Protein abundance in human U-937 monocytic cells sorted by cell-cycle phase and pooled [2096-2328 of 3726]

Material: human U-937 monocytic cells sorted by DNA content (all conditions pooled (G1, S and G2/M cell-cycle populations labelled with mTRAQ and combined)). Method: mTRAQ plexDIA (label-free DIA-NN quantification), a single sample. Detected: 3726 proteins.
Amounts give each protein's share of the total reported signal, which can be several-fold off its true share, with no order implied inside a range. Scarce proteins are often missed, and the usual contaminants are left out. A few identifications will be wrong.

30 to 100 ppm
AAAS (Aladin); AARSD1 (Alanyl-tRNA editing protein Aarsd1); AATF (Protein AATF); ABRAXAS2 (BRISC complex subunit Abraxas 2); ACAD9 (Complex I assembly factor ACAD9, mitochondrial); ACADS (Short-chain specific acyl-CoA dehydrogenase, mitochondrial); ACSF3 (Malonate--CoA ligase ACSF3, mitochondrial); ADD3 (Gamma-adducin); AHCYL1 (S-adenosylhomocysteine hydrolase-like protein 1); AIF1 (Allograft inflammatory factor 1); AK3 (GTP:AMP phosphotransferase AK3, mitochondrial); AKT2 (RAC-beta serine/threonine-protein kinase).
AP2M1 (AP-2 complex subunit mu); ARHGAP30 (Rho GTPase-activating protein 30); ARL6IP4 (ADP-ribosylation factor-like protein 6-interacting protein 4); ARL8A (ADP-ribosylation factor-like protein 8A); ARPP19 (cAMP-regulated phosphoprotein 19); ATAD2 (ATPase family AAA domain-containing protein 2); ATL3 (Atlastin-3); ATP5MJ (ATP synthase F(0) complex subunit j, mitochondrial); BAG5 (BAG family molecular chaperone regulator 5); BIRC6 (Dual E2 ubiquitin-conjugating enzyme/E3 ubiquitin-protein ligase BIRC6); BMI1/PCGF2 (Polycomb complex protein BMI-1); BPNT1 (3'(2'),5'-bisphosphate nucleotidase 1).
BRD4 (Bromodomain-containing protein 4); C12orf57 (Protein C10); C8orf33 (UPF0488 protein C8orf33); CAB39 (Calcium-binding protein 39); CAPN7 (Calpain-7); CASP8 (Caspase-8); CAST (Calpastatin); CCDC51 (Mitochondrial potassium channel); CCPG1 (Cell cycle progression protein 1); CCS (Copper chaperone for superoxide dismutase); CDC20 (Cell division cycle protein 20 homolog); CDC73 (Parafibromin).
CDCA2 (Cell division cycle-associated protein 2); CFAP20 (Cilia- and flagella-associated protein 20); CHD1L (Chromodomain-helicase-DNA-binding protein 1-like); CLIP1 (CAP-Gly domain-containing linker protein 1); COG2 (Conserved oligomeric Golgi complex subunit 2); COQ9 (Ubiquinone biosynthesis protein COQ9, mitochondrial); CPSF7 (Cleavage and polyadenylation specificity factor subunit 7); CRELD2 (Protein disulfide isomerase CRELD2); CROCC (Rootletin); CTSS (Cathepsin S); CUL3 (Cullin-3); DAP3 (Small ribosomal subunit protein mS29).
DARS2 (Aspartate--tRNA ligase, mitochondrial); DDRGK1 (DDRGK domain-containing protein 1); DDX19A (ATP-dependent RNA helicase DDX19A); DDX54 (ATP-dependent RNA helicase DDX54); DDX55 (ATP-dependent RNA helicase DDX55); DHX30 (ATP-dependent RNA helicase DHX30); DIAPH3 (Protein diaphanous homolog 3); DNAJC3 (DnaJ homolog subfamily C member 3); DOP1B (Protein DOP1B); DUSP3 (Dual specificity protein phosphatase 3); ECI2 (Enoyl-CoA delta isomerase 2); EDEM2 (ER degradation-enhancing alpha-mannosidase-like protein 2).
ELMO2 (Engulfment and cell motility protein 2); EMG1 (Ribosomal RNA small subunit methyltransferase NEP1); ERAP1 (Endoplasmic reticulum aminopeptidase 1); EXOSC2 (Exosome complex component RRP4); EXOSC4 (Exosome complex component RRP41); EXOSC7 (Exosome complex component RRP42); FAM120A (Constitutive coactivator of PPAR-gamma-like protein 1); FIS1 (Mitochondrial fission 1 protein); FMNL1 (Formin-like protein 1); FMR1 (Fragile X messenger ribonucleoprotein 1); FTH1 (Ferritin heavy chain); FTO (Alpha-ketoglutarate-dependent dioxygenase FTO).
GADD45GIP1 (Large ribosomal subunit protein mL64); GALK1 (Galactokinase); GEMIN5 (Gem-associated protein 5); GMPR2 (GMP reductase 2); GNG7 (Guanine nucleotide-binding protein G(I)/G(S)/G(O) subunit gamma-7); GNL3L (Guanine nucleotide-binding protein-like 3-like protein); GNPDA1 (Glucosamine-6-phosphate deaminase 1); GOLGB1 (Golgin subfamily B member 1); GTF2E2 (Transcription initiation factor IIE subunit beta); GTF3C3 (General transcription factor 3C polypeptide 3); GTSF1 (Gametocyte-specific factor 1); GUSB (Beta-glucuronidase).
HAGH (Hydroxyacylglutathione hydrolase, mitochondrial); HCCS (Holocytochrome c-type synthase); HDAC1 (Histone deacetylase 1); HMOX1 (Heme oxygenase 1); HS1BP3 (HCLS1-binding protein 3); HSPA4L (Heat shock 70 kDa protein 4L); IGFBP7 (Insulin-like growth factor-binding protein 7); IK (Protein Red); IL16 (Pro-interleukin-16); INTS13 (Integrator complex subunit 13); IRS2 (Insulin receptor substrate 2); ISOC2 (Isochorismatase domain-containing protein 2).
IST1 (IST1 homolog); ISY1 (Pre-mRNA-splicing factor ISY1 homolog); KIF11 (Kinesin-like protein KIF11); KIF23 (Kinesin-like protein KIF23); KPNA1 (Importin subunit alpha-5); KPNA4 (Importin subunit alpha-3); KTI12 (Protein KTI12 homolog); LACTB (Serine beta-lactamase-like protein LACTB, mitochondrial); LAGE3 (EKC/KEOPS complex subunit LAGE3); LEO1 (RNA polymerase-associated protein LEO1); LIMA1 (LIM domain and actin-binding protein 1); LYN (Tyrosine-protein kinase Lyn).
MACROD1 (ADP-ribose glycohydrolase MACROD1); MAGED2 (Melanoma-associated antigen D2); MAGT1 (Dolichyl-diphosphooligosaccharide--protein glycosyltransferase subunit MAGT1); MAK16 (Protein MAK16 homolog); MEA1 (Male-enhanced antigen 1); MEMO1 (Protein MEMO1); MLF2 (Myeloid leukemia factor 2); MMS19 (MMS19 nucleotide excision repair protein homolog); MPC2 (Mitochondrial pyruvate carrier 2); MRFAP1 (MORF4 family-associated protein 1); MRPL28 (Large ribosomal subunit protein bL28m); MRPL54 (Large ribosomal subunit protein mL54).
MRPS11 (Small ribosomal subunit protein uS11m); MRPS31 (Small ribosomal subunit protein mS31); NCKAP1 (Nck-associated protein 1); NCKAP1L (Nck-associated protein 1-like); NDUFS2 (NADH dehydrogenase [ubiquinone] iron-sulfur protein 2, mitochondrial); NGLY1 (Peptide-N(4)-(N-acetyl-beta-glucosaminyl)asparagine amidase); NHLRC2 (NHL repeat-containing protein 2); NHSL2 (NHS-like protein 2); NIF3L1 (NIF3-like protein 1); NIPSNAP2 (Protein NipSnap homolog 2); NOB1 (RNA-binding protein NOB1); NTPCR (Cancer-related nucleoside-triphosphatase).
NUCB1 (Nucleobindin-1); NXF1 (Nuclear RNA export factor 1); OCIAD1 (OCIA domain-containing protein 1); OGT (UDP-N-acetylglucosamine--peptide N-acetylglucosaminyltransferase 110 kDa subunit); OPA1 (Dynamin-like GTPase OPA1, mitochondrial); OSGEP (tRNA N6-adenosine threonylcarbamoyltransferase); OXCT1 (Succinyl-CoA:3-ketoacid coenzyme A transferase 1, mitochondrial); PAFAH1B1 (Platelet-activating factor acetylhydrolase IB subunit beta); PAM16 (Mitochondrial import inner membrane translocase subunit TIM16); PARN (Poly(A)-specific ribonuclease PARN); PARVG (Gamma-parvin); PCK2 (Phosphoenolpyruvate carboxykinase [GTP], mitochondrial).
PDCD2 (Programmed cell death protein 2); PDCD4 (Programmed cell death protein 4); PGM3 (Phosphoacetylglucosamine mutase); PIK3C3 (Phosphatidylinositol 3-kinase catalytic subunit type 3); PITPNA (Phosphatidylinositol transfer protein alpha isoform); PNO1 (RNA-binding protein PNO1); PNPT1 (Polyribonucleotide nucleotidyltransferase 1, mitochondrial); POGLUT1 (Protein O-glucosyltransferase 1); POGZ (Pogo transposable element with ZNF domain); POLR1C (DNA-directed RNA polymerases I and III subunit RPAC1); POLR2A (DNA-directed RNA polymerase II subunit RPB1); PPIE (Peptidyl-prolyl cis-trans isomerase E).
PPIP5K2 (Inositol hexakisphosphate and diphosphoinositol-pentakisphosphate kinase 2); PPME1 (Protein phosphatase methylesterase 1); PPP1R10 (Serine/threonine-protein phosphatase 1 regulatory subunit 10); PREB (Guanine nucleotide-exchange factor SEC12); PRKACA (cAMP-dependent protein kinase catalytic subunit alpha); PRKRA (Interferon-inducible double-stranded RNA-dependent protein kinase activator A); PRPF31 (U4/U6 small nuclear ribonucleoprotein Prp31); PRPS2 (Ribose-phosphate pyrophosphokinase 2); PTCD3 (Small ribosomal subunit protein mS39); PTPN12 (Tyrosine-protein phosphatase non-receptor type 12); PTTG1IP (Pituitary tumor-transforming gene 1 protein-interacting protein); PUM3 (Pumilio homolog 3).
PUS1 (Pseudouridylate synthase 1 homolog); RAB3GAP2 (Rab3 GTPase-activating protein non-catalytic subunit); RAB8B (Ras-related protein Rab-8B); RABGGTB (Geranylgeranyl transferase type-2 subunit beta); RAD23A (UV excision repair protein RAD23 homolog A); RALB (Ras-related protein Ral-B); RBM10 (RNA-binding protein 10); RBM22 (Pre-mRNA-splicing factor RBM22); RBM4 (RNA-binding protein 4); RDX (Radixin); RETN (Resistin); RGS10 (Regulator of G-protein signaling 10).
RILPL2 (RILP-like protein 2); RMDN3 (Regulator of microtubule dynamics protein 3); RPL37 (Large ribosomal subunit protein eL37); RPRD2 (Regulation of nuclear pre-mRNA domain-containing protein 2); RPUSD2 (Pseudouridylate synthase RPUSD2); SAMM50 (Sorting and assembly machinery component 50 homolog); SARS2 (Serine--tRNA ligase, mitochondrial); SCAMP1 (Secretory carrier-associated membrane protein 1); SCLY (Selenocysteine lyase); SDF2L1 (Stromal cell-derived factor 2-like protein 1); SETD3 (Actin-histidine N-methyltransferase); SLC25A12 (Electrogenic aspartate/glutamate antiporter SLC25A12, mitochondrial).
SNX6 (Sorting nexin-6); SPC24 (Kinetochore protein Spc24); SPCS1 (Signal peptidase complex subunit 1); STAU2 (Double-stranded RNA-binding protein Staufen homolog 2); STK24 (Serine/threonine-protein kinase 24); SUMO1 (Small ubiquitin-related modifier 1); SUN2 (SUN domain-containing protein 2); SUPT5H (Transcription elongation factor SPT5); SYAP1 (Synapse-associated protein 1); TAX1BP3 (Tax1-binding protein 3); TBC1D4 (TBC1 domain family member 4); TBC1D5 (TBC1 domain family member 5).
TERF2IP (Telomeric repeat-binding factor 2-interacting protein 1); THTPA (Thiamine-triphosphatase); THYN1 (Thymocyte nuclear protein 1); TIA1 (Cytotoxic granule associated RNA binding protein TIA1); TIMM23/TIMM23B (Mitochondrial import inner membrane translocase subunit Tim23); TMEM214 (Transmembrane protein 214); TNFSF13B (Tumor necrosis factor ligand superfamily member 13B); TOGARAM1 (TOG array regulator of axonemal microtubules protein 1); TOM1 (Target of Myb1 membrane trafficking protein); TPD52 (Tumor protein D52); TRIM16 (Tripartite motif-containing protein 16); TRIM24 (Transcription intermediary factor 1-alpha).
TRIR (Telomerase RNA component interacting RNase); TRMT61A (tRNA (adenine(58)-N(1))-methyltransferase catalytic subunit TRMT61A); TSPO (Translocator protein); TTLL12 (Tubulin--tyrosine ligase-like protein 12); TUBG1 (Tubulin gamma-1 chain); UBE3A (Ubiquitin-protein ligase E3A); UBL4A (Ubiquitin-like protein 4A); UBR7 (Putative E3 ubiquitin-protein ligase UBR7); UFM1 (Ubiquitin-fold modifier 1); UTP14A (U3 small nucleolar RNA-associated protein 14 homolog A); VAMP7 (Vesicle-associated membrane protein 7); VAPB (Vesicle-associated membrane protein-associated protein B/C).
VAV1 (Proto-oncogene vav); WDR75 (WD repeat-containing protein 75); YJU2 (Splicing factor YJU2); YTHDF2 (YTH domain-containing family protein 2); ZFR (Zinc finger RNA-binding protein).